Title: Septin 2 (SEPTIN2) in Chlorocebus sabaeus

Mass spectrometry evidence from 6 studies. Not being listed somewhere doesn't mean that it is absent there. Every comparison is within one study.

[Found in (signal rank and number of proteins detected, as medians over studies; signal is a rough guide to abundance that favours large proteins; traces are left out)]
- COS-7 cells — no. 370 of 7900 (1 study)
- Vero E6 cells (Chlorocebus sabaeus with Severe acute respiratory syndrome coronavirus 2) — no. 370 of 4300 (5 studies, 260 to 930)
- Vero E6 cells — no. 880 of 5100 (2 studies, 760 to 990)